## PF3D7_1203900 Ubiquitin-conjugating enzyme E2 in Plasmodium falciparum

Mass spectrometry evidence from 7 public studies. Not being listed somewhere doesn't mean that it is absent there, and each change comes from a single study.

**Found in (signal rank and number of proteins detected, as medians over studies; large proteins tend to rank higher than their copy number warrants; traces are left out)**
- stage V gametocytes | no. 130 of 2300 (1 study)
- cultured cells | no. 490 of 3800 (2 studies, 280 to 700)
- asexual blood stage (Plasmodium falciparum with Homo sapiens) | no. 750 of 5900 (1 study)
- gametocytes | no. 830 of 4300 (1 study)
- cultured cells (Plasmodium falciparum with Homo sapiens) | no. 730 of 2500 (1 study)

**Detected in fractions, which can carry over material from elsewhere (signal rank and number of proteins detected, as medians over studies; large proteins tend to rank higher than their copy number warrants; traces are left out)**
- gametocytes, 25-35% sucrose fraction | no. 340 of 1600 (1 study)

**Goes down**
- Plasmodium falciparum parasites in cultured human red blood cells, whole cell lysate; GID2 knockout vs wild type: 1.5x (n=5)

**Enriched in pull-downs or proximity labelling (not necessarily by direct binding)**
- streptavidin pull-downs from schizont-stage Plasmodium falciparum NF54 parasites cultured in human erythrocytes; PfSAMS-GFP-BirA pull-down vs wild-type NF54 control pull-down: quantified only in PfSAMS BioID (n=3)